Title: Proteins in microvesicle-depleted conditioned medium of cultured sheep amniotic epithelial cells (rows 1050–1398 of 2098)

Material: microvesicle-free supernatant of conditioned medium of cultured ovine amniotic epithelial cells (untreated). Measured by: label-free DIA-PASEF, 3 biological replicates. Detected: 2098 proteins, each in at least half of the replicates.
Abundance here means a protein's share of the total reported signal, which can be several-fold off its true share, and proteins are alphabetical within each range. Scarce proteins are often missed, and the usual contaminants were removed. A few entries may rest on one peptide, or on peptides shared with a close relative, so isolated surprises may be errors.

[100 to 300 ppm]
ATOX1 – Copper transport protein ATOX1
CALCA – Calcitonin
JEQ12_000449 – Cystathionine gamma-lyase
JEQ12_000476 – Far upstream element-binding protein 1
JEQ12_000715 – Immunoglobulin superfamily member 3
JEQ12_001238 – A disintegrin and metalloproteinase with thrombospondin motifs 1
JEQ12_001739 – Procollagen C-endopeptidase enhancer 2
JEQ12_001867 – Cystatin domain-containing protein
JEQ12_001873 – ICOS ligand
JEQ12_002279 – Importin-5
JEQ12_002441 – Growth factor receptor-bound protein 2
JEQ12_002811 – Insulin-like growth factor-binding protein 4
JEQ12_003218 – Uncharacterized protein
JEQ12_003567 – Bifunctional glutamate/proline--tRNA ligase
JEQ12_003860 – EF-hand domain-containing protein
JEQ12_004054 – Shisa N-terminal domain-containing protein
JEQ12_004208 – Kinesin-like protein
JEQ12_004213 – 60S ribosomal protein L7a
JEQ12_005124 – NAD(P)H dehydrogenase [quinone] 1
JEQ12_005408 – E3 ubiquitin-protein ligase CBL
JEQ12_006057 – Coatomer subunit beta
JEQ12_006927 – Uncharacterized protein
JEQ12_007810 – Zona occludens protein 1
JEQ12_008461 – Mannose-1-phosphate guanylyltransferase catalytic subunit beta
JEQ12_008477 – Laminin subunit beta-2
JEQ12_008667 – Small ribosomal subunit protein eS7
JEQ12_008841 – Mimecan
JEQ12_008887 – Uncharacterized protein
JEQ12_009377 – Palladin
JEQ12_009882 – Hexosyltransferase
JEQ12_010149 – Cytidine deaminase
JEQ12_010245 – Small ribosomal subunit protein uS13
JEQ12_010248 – Prefoldin subunit 6
JEQ12_010538 – Ig-like domain-containing protein
JEQ12_011508 – Myoferlin
JEQ12_011740 – Phospholysine phosphohistidine inorganic pyrophosphate phosphatase
JEQ12_011880 – Polypeptide N-acetylgalactosaminyltransferase
JEQ12_011945 – Ubiquitin carboxyl-terminal hydrolase
JEQ12_011947 – 60S ribosomal protein L27
JEQ12_012276 – 60S ribosomal protein L6
JEQ12_012593 – CAP-Gly domain-containing protein
JEQ12_013216 – Acidic leucine-rich nuclear phosphoprotein 32 family member
JEQ12_013660 – ATP-dependent RNA helicase
JEQ12_013774 – Cytotoxic granule associated RNA binding protein TIA1
JEQ12_013862 – S-adenosylmethionine synthase
JEQ12_014126 – Lysyl oxidase homolog
JEQ12_014498 – T-complex protein 1 subunit beta
JEQ12_014904 – Serine-threonine kinase receptor-associated protein
JEQ12_015017 – Ubiquitin carboxyl-terminal hydrolase
JEQ12_015019 – procollagen-proline 3-dioxygenase
JEQ12_015033 – Glyceraldehyde-3-phosphate dehydrogenase
JEQ12_015178 – Aconitate hydratase, mitochondrial
JEQ12_015461 – 26S proteasome regulatory subunit 7
JEQ12_016391 – Small ribosomal subunit protein eS28
JEQ12_016797 – Serine/threonine-protein phosphatase
JEQ12_016835 – Eukaryotic peptide chain release factor subunit 1
JEQ12_017117 – Aminopeptidase
JEQ12_017346 – Uncharacterized protein
JEQ12_017359 – UDP-glucose 6-dehydrogenase
JEQ12_017534 – Septin
JEQ12_017862 – Neogenin
JEQ12_018613 – High mobility group nucleosome-binding domain-containing protein 3
JEQ12_019409 – Cytosolic fatty-acid binding proteins domain-containing protein
JEQ12_020270 – High mobility group protein B3
PSMD4 – 26S proteasome non-ATPase regulatory subunit 4
Q307G9 – Cysteine-rich angiogenic inducer 61
W5NSS8
W5NXB5
W5P067
W5P3A9
W5P779
W5PEH2
W5PUF6

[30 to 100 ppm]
AARS – Alanine--tRNA ligase
AK1 – Adenylate kinase isoenzyme 1
ARF4 – ADP-ribosylation factor
C5IJ91 – Geranylgeranyl transferase type-2 subunit beta
CHI3L1 – Chitinase-3-like protein 1
CLN5 – Bis(monoacylglycero)phosphate synthase CLN5
DARS – Aspartate--tRNA ligase, cytoplasmic
DLG1 – Disks large homolog 1
EEF1D – Elongation factor 1-delta
EIF3G – Eukaryotic translation initiation factor 3 subunit G
GFPT1 – Glutamine--fructose-6-phosphate aminotransferase [isomerizing] 1
HMGCS1 – Hydroxymethylglutaryl-CoA synthase
HNRNPA3 – Heterogeneous nuclear ribonucleoprotein A3
IGFBP4 – Insulin-like growth factor-binding protein 4
ITGB4 – Integrin beta
JEQ12_000022 – Septin-2
JEQ12_000023 – Vigilin
JEQ12_000025 – Protein phosphatase 1 regulatory subunit 7
JEQ12_000121 – RRM domain-containing protein
JEQ12_000134 – Trafficking protein particle complex subunit
JEQ12_000162 – Four and a half LIM domains protein 3
JEQ12_000477 – Uncharacterized protein
JEQ12_000568 – Calponin
JEQ12_000671 – Methylosome protein WDR77
JEQ12_000702 – AMP deaminase
JEQ12_000764 – Small ribosomal subunit protein uS17
JEQ12_000793 – Histone H2A
JEQ12_000909 – Interleukin enhancer-binding factor 2
JEQ12_000951 – Mucin-1
JEQ12_001085 – Junctional adhesion molecule A
JEQ12_001330 – Large ribosomal subunit protein eL24
JEQ12_001417 – Cystatin domain-containing protein
JEQ12_001493 – procollagen-proline 3-dioxygenase
JEQ12_001577 – Uncharacterized protein
JEQ12_001620 – WD repeat-containing protein 49
JEQ12_001763 – Cytosolic fatty-acid binding proteins domain-containing protein
JEQ12_001803 – Ras-related protein Rab-6B
JEQ12_002297 – Tripeptidyl-peptidase 2
JEQ12_002344 – Lysosome-associated membrane glycoprotein 1
JEQ12_002363 – Beta-2-glycoprotein 1
JEQ12_002518 – Eukaryotic initiation factor 4A-III
JEQ12_002532 – Amino acid transporter transmembrane domain-containing protein
JEQ12_002590 – 26S proteasome non-ATPase regulatory subunit 12
JEQ12_002734 – Alpha-N-acetylglucosaminidase
JEQ12_002822 – 26S proteasome non-ATPase regulatory subunit 3
JEQ12_002823 – Gasdermin-A
JEQ12_002831 – Migration and invasion enhancer 1
JEQ12_002856 – Proteasome subunit beta
JEQ12_002909 – Prohibitin
JEQ12_002929 – Leucine-rich repeat-containing protein 59
JEQ12_002960 – Myosin phosphatase Rho-interacting protein
JEQ12_003306 – 26S proteasome non-ATPase regulatory subunit 11
JEQ12_003536 – Sushi domain-containing protein
JEQ12_003568 – 3'(2'),5'-bisphosphate nucleotidase 1
JEQ12_003579 – BRO1 domain-containing protein BROX
JEQ12_003759 – palmitoyl-CoA hydrolase
JEQ12_003839 – 45 kDa calcium-binding protein
JEQ12_003957 – Nucleoprotein TPR
JEQ12_004226 – Ras-related protein Rab-18
JEQ12_004333 – DNA sliding clamp PCNA
JEQ12_004382 – protein-glutamine gamma-glutamyltransferase
JEQ12_004411 – Uncharacterized protein
JEQ12_004493 – NSFL1 cofactor p47
JEQ12_004506 – Sulfiredoxin
JEQ12_004555 – Microtubule-associated protein RP/EB family member 1
JEQ12_004587 – Membrane-type matrix metalloproteinase 1
JEQ12_004611 – Uncharacterized protein
JEQ12_004699 – Carboxypeptidase
JEQ12_004777 – Splicing factor 3B subunit 3
JEQ12_004788 – Golgi apparatus protein 1
JEQ12_005048 – Dynein light intermediate chain
JEQ12_005127 – 26S proteasome non-ATPase regulatory subunit 7
JEQ12_005174 – Uncharacterized protein
JEQ12_005186 – SUMO-activating enzyme subunit 2
JEQ12_005254 – Large ribosomal subunit protein uL11
JEQ12_005372 – Small ribosomal subunit protein eS19
JEQ12_005458 – Serine/threonine-protein phosphatase
JEQ12_005480 – Uncharacterized protein
JEQ12_005638 – Protein phosphatase 2 scaffold subunit Aalpha
JEQ12_005890 – RabBD domain-containing protein
JEQ12_005908 – Uncharacterized protein
JEQ12_005960 – Cell adhesion molecule DSCAML1
JEQ12_005979 – Probable ATP-dependent RNA helicase DDX6
JEQ12_005990 – Hypoxia up-regulated protein 1
JEQ12_006010 – Tripartite motif-containing protein 29
JEQ12_006012 – Out at first protein homolog
JEQ12_006083 – Switch-associated protein 70
JEQ12_006153 – Dynein heavy chain domain-containing protein 1
JEQ12_006447 – Uncharacterized protein
JEQ12_006782 – Microtubule-associated protein 1B
JEQ12_006797 – Large ribosomal subunit protein uL30
JEQ12_006866 – Follistatin
JEQ12_006907 – Pikachurin
JEQ12_007058 – Eukaryotic translation initiation factor 2 subunit 2
JEQ12_007170 – Golgi-associated kinase 1B
JEQ12_007176 – Platelet-derived growth factor C
JEQ12_007330 – Phospholipase B-like
JEQ12_007358 – 60S acidic ribosomal protein P0
JEQ12_007402 – Coronin
JEQ12_007448 – AP complex subunit beta
JEQ12_007508 – Ig-like domain-containing protein
JEQ12_007548 – Mitogen-activated protein kinase
JEQ12_007782 – RRM domain-containing protein
JEQ12_007791 – hyaluronoglucosaminidase
JEQ12_008044 – SRCR domain-containing protein
JEQ12_008163 – Dynein light intermediate chain
JEQ12_008169 – Cartilage-associated protein
JEQ12_008214 – Large ribosomal subunit protein eL14
JEQ12_008388 – Inter-alpha-trypsin inhibitor heavy chain H3
JEQ12_008464 – Acylamino-acid-releasing enzyme
JEQ12_008519 – Death domain-containing protein
JEQ12_008556 – Protein SEC13 homolog
JEQ12_008615 – Coatomer subunit gamma
JEQ12_008676 – 26S proteasome non-ATPase regulatory subunit 5
JEQ12_008700 – V-type proton ATPase subunit G
JEQ12_008711 – Delta-aminolevulinic acid dehydratase
JEQ12_008741 – Sushi, von Willebrand factor type A, EGF and pentraxin domain-containing protein 1
JEQ12_008763 – ATP synthase subunit alpha
JEQ12_008846 – Cathepsin L1
JEQ12_008925 – Serine/threonine-protein phosphatase 2A 55 kDa regulatory subunit B
JEQ12_009031 – Golgi-associated plant pathogenesis-related protein 1
JEQ12_009366 – High mobility group protein B2
JEQ12_009402 – UDP-glucose ceramide glucosyltransferase-like 1
JEQ12_009404 – Glutaredoxin-1
JEQ12_009443 – Integrin alpha-V
JEQ12_009475 – peptidylprolyl isomerase
JEQ12_009694 – Translin
JEQ12_009807 – Glutathione S-transferase LANCL1
JEQ12_009937 – 26S proteasome non-ATPase regulatory subunit 1
JEQ12_009973 – Protein archease
JEQ12_009979 – MARCKS-related protein
JEQ12_010052 – Nuclear migration protein nudC
JEQ12_010091 – Chloride intracellular channel protein
JEQ12_010135 – Cell division control protein 42 homolog
JEQ12_010179 – Multifunctional fusion protein
JEQ12_010379 – Kinesin light chain
JEQ12_010477 – Anaphylatoxin-like domain-containing protein
JEQ12_010483 – Complement C2
JEQ12_010725 – Nucleolin
JEQ12_010801 – Eukaryotic translation elongation factor 1 epsilon-1
JEQ12_010839 – Serpin B6
JEQ12_010842 – Serpin domain-containing protein
JEQ12_010892 – Dipeptidyl peptidase 1
JEQ12_010922 – Lysosomal Pro-X carboxypeptidase
JEQ12_010936 – Mth938 domain-containing protein
JEQ12_010968 – Uncharacterized protein
JEQ12_011026 – Sialate O-acetylesterase
JEQ12_011089 – Transmembrane protein 132A
JEQ12_011195 – Multifunctional methyltransferase subunit TRM112-like protein
JEQ12_011209 – EH domain-containing protein 1
JEQ12_011236 – Latent-transforming growth factor beta-binding protein 3
JEQ12_011262 – Barrier-to-autointegration factor
JEQ12_011274 – Endosialin
JEQ12_011287 – Cathepsin F
JEQ12_011370 – Tetraspanin
JEQ12_011407 – Large ribosomal subunit protein P2
JEQ12_011441 – Outer dense fiber protein 3
JEQ12_011672 – Factor VII-activating protease
JEQ12_011692 – Shootin-1
JEQ12_011836 – Cytosolic non-specific dipeptidase
JEQ12_011856 – Serpin B8
JEQ12_012060 – Asparagine--tRNA ligase, cytoplasmic
JEQ12_012096 – Serpin B5
JEQ12_012193 – SUMO-conjugating enzyme UBC9
JEQ12_012250 – tryptase
JEQ12_012255 – Elongin-B
JEQ12_012324 – Uncharacterized protein
JEQ12_012363 – Uncharacterized protein
JEQ12_012548 – RNA-binding protein FUS
JEQ12_012572 – Beta-glucuronidase
JEQ12_012600 – Claudin
JEQ12_012650 – Uncharacterized protein
JEQ12_012658 – Ephrin type-B receptor 4
JEQ12_012710 – Casein kinase substrate phosphoprotein PP28 domain-containing protein
JEQ12_012920 – RRM domain-containing protein
JEQ12_012927 – Nucleolar RNA helicase 2
JEQ12_012943 – inorganic diphosphatase
JEQ12_012969 – Group XIIB secretory phospholipase A2-like protein
JEQ12_013278 – Plasminogen activator
JEQ12_013305 – Peptide-N(4)-(N-acetyl-beta-glucosaminyl)asparagine amidase
JEQ12_013370 – Endothelial differentiation-related factor 1
JEQ12_013428 – Sulfhydryl oxidase
JEQ12_013533 – PH domain-containing protein
JEQ12_013649 – Rho-associated protein kinase
JEQ12_013839 – Heat shock 70 kDa protein 4
JEQ12_014201 – Fumarylacetoacetase-like C-terminal domain-containing protein
JEQ12_014284 – Early endosome antigen 1
JEQ12_014712 – Peptidyl-prolyl cis-trans isomerase
JEQ12_014754 – Cytoskeleton-associated protein 4
JEQ12_014919 – Phospholipase B-like
JEQ12_014971 – Pregnancy zone protein-like
JEQ12_015137 – Activating signal cointegrator 1 complex subunit 3
JEQ12_015165 – Adenylosuccinate lyase
JEQ12_015348 – Asparagine synthetase [glutamine-hydrolyzing]
JEQ12_015536 – Septin-7
JEQ12_015572 – Secernin-1
JEQ12_015644 – Biliverdin reductase A
JEQ12_015997 – Calnexin
JEQ12_016016 – Guanylate kinase
JEQ12_016047 – Coatomer subunit epsilon
JEQ12_016064 – Growth/differentiation factor 15
JEQ12_016113 – Kazal-like domain-containing protein
JEQ12_016255 – Deoxyribonuclease-2-alpha
JEQ12_016279 – SEA domain-containing protein
JEQ12_016337 – Dynamin-2
JEQ12_016396 – RRM domain-containing protein
JEQ12_016419 – Far upstream element-binding protein 2
JEQ12_016551 – Isochorismatase domain-containing protein 1
JEQ12_016559 – Lamin-B1
JEQ12_016562 – Alpha-aminoadipic semialdehyde dehydrogenase
JEQ12_016611 – L-type lectin-like domain-containing protein
JEQ12_016762 – Guanidinoacetate N-methyltransferase
JEQ12_016977 – Dynactin subunit 4
JEQ12_016982 – Annexin
JEQ12_016984 – MD-2-related lipid-recognition domain-containing protein
JEQ12_017022 – Uncharacterized protein
JEQ12_017225 – Bifunctional 3'-phosphoadenosine 5'-phosphosulfate synthase 1
JEQ12_017362 – Ubiquitin-conjugating enzyme E2 K
JEQ12_017483 – Uncharacterized protein
JEQ12_017488 – Uncharacterized protein
JEQ12_017562 – Protein transport protein Sec31A
JEQ12_017590 – ADP-ribose pyrophosphatase, mitochondrial
JEQ12_017857 – Beta-hexosaminidase
JEQ12_017861 – ADP-dependent glucokinase
JEQ12_017918 – Protein arginine N-methyltransferase 5
JEQ12_017981 – Ribonuclease 4
JEQ12_018138 – Synaptosomal-associated protein
JEQ12_018251 – Tropomodulin-3
JEQ12_018391 – Eukaryotic translation initiation factor 2 subunit 1
JEQ12_018482 – GOLD domain-containing protein
JEQ12_018510 – Activator of 90 kDa heat shock protein ATPase homolog 1
JEQ12_018673 – Importin subunit alpha
JEQ12_018833 – Protein 4.1
JEQ12_019029 – Thrombospondin-2
JEQ12_019163 – UPAR/Ly6 domain-containing protein
JEQ12_019281 – V-type proton ATPase subunit H
JEQ12_019296 – Small ribosomal subunit protein uS10
JEQ12_019315 – Uncharacterized protein
JEQ12_019414 – MARVEL domain-containing protein
JEQ12_019475 – Zinc finger protein 706
JEQ12_019544 – Copine-3
JEQ12_019605 – Annexin
JEQ12_019614 – Pseudouridine-5'-phosphatase
JEQ12_019714 – Histone-binding protein RBBP4-like N-terminal domain-containing protein
JEQ12_019946 – 3-hydroxyacyl-CoA dehydrogenase type-2
JEQ12_020073 – Gap junction protein
JEQ12_020452 – Septin
JEQ12_020536 – Uncharacterized protein
JEQ12_020623 – Sushi repeat-containing protein SRPX2
LGALS1 – Galectin-1
LPL – Lipoprotein lipase
MT1A/MT1B/MT1C/… – Metallothionein-1A
OLA1 – Obg-like ATPase 1
PDIA5 – Protein disulfide-isomerase A5
PDXK – Pyridoxal kinase
PYGM/PYGB – Glycogen phosphorylase, muscle form
RTCB – RNA-splicing ligase RtcB homolog
SLC12A2 – solute carrier family 12 member 2 isoform X1
TGFB1 – Transforming growth factor beta-1 proprotein
W5NXL6
W5P5M7
W5P6C1
W5P893
W5PBD8
W5PDL1
W5PG45
W5PIC9
W5PK02
W5PRS6
W5PSP1
W5PXR1
W5Q0S4
W5Q4Q3
W5Q6E7
W5QAU0
W5QD73